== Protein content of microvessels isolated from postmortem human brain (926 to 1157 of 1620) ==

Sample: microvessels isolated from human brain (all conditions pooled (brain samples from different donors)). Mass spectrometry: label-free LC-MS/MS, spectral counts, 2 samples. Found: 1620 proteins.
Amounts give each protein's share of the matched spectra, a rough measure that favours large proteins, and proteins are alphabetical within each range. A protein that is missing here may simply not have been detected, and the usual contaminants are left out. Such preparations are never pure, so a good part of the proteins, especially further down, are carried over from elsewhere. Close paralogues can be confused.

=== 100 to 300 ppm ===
  ABCA8 — annotated in: cell membrane and basolateral cell membrane
  ABHD10 — annotated in: mitochondrion
  ACAT1 — annotated in: mitochondrion
  ADD1 — annotated in: cytoplasm and cytoskeleton
  AK3 — annotated in: mitochondrion
  AP2S1 — annotated in: cell membrane and membrane
  AP3D1 — annotated in: cytoplasm and Golgi
  APOO — annotated in: mitochondrion and secreted
  ARF4 — annotated in: Golgi and membrane
  ARHGAP17 — annotated in: membrane and cytoplasm
  ARHGEF12 — annotated in: cytoplasm and membrane
  ASPN — annotated in: secreted and extracellular space
  ATP13A1 — annotated in: endoplasmic reticulum
  ATP6V0D1 — annotated in: membrane and lysosome
  ATP9A — annotated in: early endosome membrane and recycling endosome membrane
  B2M — annotated in: secreted and cell surface
  BAZ1B — annotated in: nucleus
  CA2 — annotated in: cytoplasm and cell membrane
  CACNA2D1 — annotated in: membrane and cell membrane
  CBX1 — annotated in: nucleus
  CFL1 — annotated in: nucleus and cytoplasm
  CMPK2 — annotated in: mitochondrion
  CNPY2 — annotated in: endoplasmic reticulum
  COL5A2 — annotated in: secreted and extracellular space
  COPG1 — annotated in: cytoplasm and Golgi
  CORO1B — annotated in: cytoplasm and cytoskeleton
  CORO2B — annotated in: cytoplasm and cytoskeleton
  COX5A — annotated in: mitochondrion
  CPNE8
  CRKL
  CRNKL1 — annotated in: nucleus
  CSDE1 — annotated in: cytoplasm and stress granule
  CSK — annotated in: cytoplasm and cell membrane
  CSNK2A2 — annotated in: nucleus and cytoplasm
  CXCL12 — annotated in: secreted
  CYP4X1 — annotated in: endoplasmic reticulum and microsome membrane
  DAAM2
  DCAKD
  DEK — annotated in: nucleus
  DKC1 — annotated in: nucleus and nucleolus
  DLD — annotated in: mitochondrion and nucleus
  DNAJB1 — annotated in: cytoplasm and nucleus
  DOCK6 — annotated in: cytoplasm and perinuclear region
  DOCK9 — annotated in: endomembrane system
  DPM1 — annotated in: endoplasmic reticulum
  DYNC1LI1 — annotated in: cytoplasm and chromosome
  DYSF — annotated in: cell membrane and sarcolemma
  EEF1B2
  EFHD2 — annotated in: membrane raft
  EGFR — annotated in: cell membrane and endoplasmic reticulum
  EIF3L — annotated in: cytoplasm
  EIF4A2
  EIF4G1 — annotated in: cytoplasm and nucleus
  ELOC — annotated in: nucleus
  EML1 — annotated in: cytoplasm and perinuclear region
  EML3 — annotated in: cytoplasm and cytoskeleton
  EPDR1 — annotated in: lysosome and secreted
  ESAM — annotated in: cell junction and adherens junction
  ETFA — annotated in: mitochondrion
  EXOC4 — annotated in: midbody and midbody ring
  F13A1 — annotated in: cytoplasm and secreted
  FARSA — annotated in: cytoplasm
  FBXO2 — annotated in: cytoplasm and microsome membrane
  FH — annotated in: mitochondrion and cytoplasm
  FKBP2 — annotated in: endoplasmic reticulum
  FKBP4 — annotated in: cytoplasm and cytosol
  FKBP9 — annotated in: endoplasmic reticulum
  FSCN1 — annotated in: cytoplasm and cytosol
  GAK — annotated in: cytoplasm and perinuclear region
  GIT1 — annotated in: cytoplasm and synapse
  GLS — annotated in: mitochondrion and cytoplasm
  GLUL — annotated in: cytoplasm and cytosol
  GNG7 — annotated in: cell membrane
  GOT2 — annotated in: mitochondrion and cell membrane
  GPS1 — annotated in: cytoplasm and nucleus
  GPX3 — annotated in: secreted
  GSTP1 — annotated in: cytoplasm and mitochondrion
  GSTT1 — annotated in: cytoplasm
  H1-5 — annotated in: nucleus and chromosome
  HAPLN2 — annotated in: secreted and extracellular space
  HDAC1 — annotated in: nucleus
  HEATR1 — annotated in: nucleus and nucleolus
  HIP1R — annotated in: cytoplasm and perinuclear region
  HNRNPL — annotated in: nucleus and nucleoplasm
  HNRNPLL
  HRC — annotated in: sarcoplasmic reticulum lumen
  HSPB6 — annotated in: cytoplasm and nucleus
  HSPH1 — annotated in: cytoplasm
  HUWE1 — annotated in: cytoplasm and nucleus
  IGF2R — annotated in: Golgi and endosome membrane
  ILF2 — annotated in: nucleus and nucleolus
  IQSEC1 — annotated in: cytoplasm and nucleus
  ISYNA1 — annotated in: cytoplasm
  JAM2 — annotated in: cell membrane and cell junction
  JCAD — annotated in: cell junction and adherens junction
  KBTBD11
  KDM3B — annotated in: nucleus
  KPNA3 — annotated in: cytoplasm and nucleus
  KPNB1 — annotated in: cytoplasm and nucleus
  LANCL2 — annotated in: nucleus and cytoplasm
  LEMD2 — annotated in: nucleus and cytoplasm
  LIG3 — annotated in: mitochondrion and nucleus
  LIMS2 — annotated in: nucleus and cell junction
  LMAN2 — annotated in: endoplasmic reticulum and Golgi
  LMCD1 — annotated in: cytoplasm and nucleus
  LNPK — annotated in: endoplasmic reticulum
  LRRC8C — annotated in: cell membrane and endoplasmic reticulum
  MAGOH — annotated in: nucleus and cytoplasm
  MAPK3 — annotated in: cytoplasm and nucleus
  MAT2A
  MBNL2 — annotated in: nucleus and cytoplasm
  MDH1 — annotated in: cytoplasm and cytosol
  MFN2 — annotated in: mitochondrion
  MLEC — annotated in: endoplasmic reticulum
  MMP9 — annotated in: secreted and extracellular space
  MPDU1 — annotated in: membrane
  MYEF2 — annotated in: nucleus
  MYO18A — annotated in: Golgi and cytoplasm
  MYO1D — annotated in: cytoplasm and perikaryon
  NAPA — annotated in: cell membrane
  NDP — annotated in: secreted
  NDUFA11 — annotated in: mitochondrion
  NDUFA13 — annotated in: mitochondrion and nucleus
  NDUFB10 — annotated in: mitochondrion
  NFASC — annotated in: cell membrane and cell junction
  NIPSNAP1 — annotated in: mitochondrion
  NIPSNAP3A — annotated in: cytoplasm and cytosol
  NME3 — annotated in: mitochondrion and cytoplasm
  NTN4 — annotated in: secreted and extracellular space
  NUP93 — annotated in: nucleus and nuclear pore complex
  OLFML1 — annotated in: secreted
  P0DOX2, Immunoglobulin alpha-2 heavy chain — annotated in: secreted and cell membrane
  PADI2 — annotated in: cytoplasm
  PALD1 — annotated in: cytoplasm and cytosol
  PARVA — annotated in: cell junction and focal adhesion
  PBXIP1 — annotated in: cytoplasm and cytoskeleton
  PCBP2 — annotated in: nucleus and cytoplasm
  PCMT1 — annotated in: cytoplasm and cytosol
  PDLIM5 — annotated in: postsynaptic density and presynapse
  PDS5B — annotated in: nucleus
  PEA15 — annotated in: cytoplasm
  PITHD1 — annotated in: cytoplasm
  PLG — annotated in: secreted
  PLPBP
  PLSCR1 — annotated in: cell membrane and nucleus
  PML — annotated in: nucleus and nucleoplasm
  PMVK — annotated in: cytoplasm and cytosol
  PPME1
  PPP2R2C
  PRKCG — annotated in: cytoplasm and perinuclear region
  PRMT1 — annotated in: nucleus and nucleoplasm
  PRPF40A — annotated in: nucleus
  PSD3 — annotated in: cell membrane and cell projection
  PSMD13
  PSMD14
  PSPC1 — annotated in: nucleus and nucleolus
  QARS1 — annotated in: cytoplasm and cytosol
  QKI — annotated in: nucleus and cytoplasm
  RAB23 — annotated in: cell membrane and cytoplasm
  RAB3GAP1 — annotated in: cytoplasm and endoplasmic reticulum
  RACK1 — annotated in: cell membrane and cytoplasm
  RBBP4 — annotated in: nucleus and chromosome
  RDX — annotated in: cell membrane and cytoplasm
  RECQL — annotated in: nucleus
  REEP5 — annotated in: endoplasmic reticulum and sarcoplasmic reticulum membrane
  RELA — annotated in: nucleus and cytoplasm
  RHD — annotated in: cell membrane
  RHEB — annotated in: endomembrane system and lysosome
  RNPS1 — annotated in: nucleus and cytoplasm
  RPL19 — annotated in: cytoplasm
  RPS27 — annotated in: cytoplasm and nucleus
  RPS6KA2 — annotated in: nucleus and cytoplasm
  SCARB1 — annotated in: cell membrane and membrane
  SCFD1 — annotated in: cytoplasm and endoplasmic reticulum
  SDHB — annotated in: mitochondrion
  SEC24C — annotated in: cytoplasmic vesicle and copii-coated vesicle membrane
  SEC61A1 — annotated in: endoplasmic reticulum
  SEC61G — annotated in: endoplasmic reticulum
  SEMA3G — annotated in: secreted
  SEPTIN10 — annotated in: cytoplasm and cytoskeleton
  SERPINE2 — annotated in: secreted and extracellular space
  SFXN1 — annotated in: mitochondrion
  SH3GLB2 — annotated in: cytoplasm
  SLC17A7 — annotated in: cytoplasmic vesicle and secretory vesicle
  SLIT3 — annotated in: secreted
  SMARCA5 — annotated in: nucleus and chromosome
  SNRPD1 — annotated in: cytoplasm and cytosol
  SNX12 — annotated in: membrane
  SNX27 — annotated in: early endosome membrane and cytoplasm
  SPARC — annotated in: secreted and extracellular space
  SPCS2 — annotated in: endoplasmic reticulum
  SRPX2 — annotated in: secreted and cytoplasm
  SRRT — annotated in: nucleus and nucleoplasm
  STAG1 — annotated in: nucleus and chromosome
  STK39 — annotated in: cytoplasm and nucleus
  SUCLG1 — annotated in: mitochondrion
  SUGT1 — annotated in: cytoplasm and nucleus
  SWAP70 — annotated in: cytoplasm and cell membrane
  SYNE1 — annotated in: nucleus and cytoplasm
  SYPL1 — annotated in: cytoplasmic vesicle membrane and melanosome
  TBC1D4 — annotated in: cytoplasm
  TBCB — annotated in: cytoplasm and cytoskeleton
  TCERG1 — annotated in: nucleus
  TECR — annotated in: endoplasmic reticulum
  TESK2 — annotated in: nucleus
  TFG — annotated in: endoplasmic reticulum
  TGFB1I1 — annotated in: cell junction and focal adhesion
  TM9SF2 — annotated in: endosome membrane and Golgi
  TMED10 — annotated in: endoplasmic reticulum and Golgi
  TMED4 — annotated in: endoplasmic reticulum
  TMEM50B — annotated in: endoplasmic reticulum and Golgi
  TMT1A — annotated in: lipid droplet and endoplasmic reticulum
  TNPO3 — annotated in: nucleus and cytoplasm
  TOR1AIP1 — annotated in: nucleus
  TP53BP1 — annotated in: nucleus and chromosome
  TPM4 — annotated in: cytoplasm and cytoskeleton
  TPP1 — annotated in: lysosome and melanosome
  TRIM47 — annotated in: cytoplasm and nucleus
  TRIM56 — annotated in: cytoplasm
  TSPAN9 — annotated in: membrane
  TSSK4 — annotated in: cytoplasmic vesicle and secretory vesicle
  TUBA8 — annotated in: cytoplasm and cytoskeleton
  UBE4A — annotated in: cytoplasm
  UQCR10 — annotated in: mitochondrion
  UQCRB — annotated in: mitochondrion
  UQCRH — annotated in: mitochondrion
  UQCRQ — annotated in: mitochondrion
  VPS26A — annotated in: cytoplasm and endosome membrane
  VTA1 — annotated in: cytoplasm and endosome membrane
  WFS1 — annotated in: endoplasmic reticulum and cytoplasmic vesicle
  WNT2B — annotated in: secreted and extracellular space
  WRNIP1 — annotated in: nucleus and cytoplasm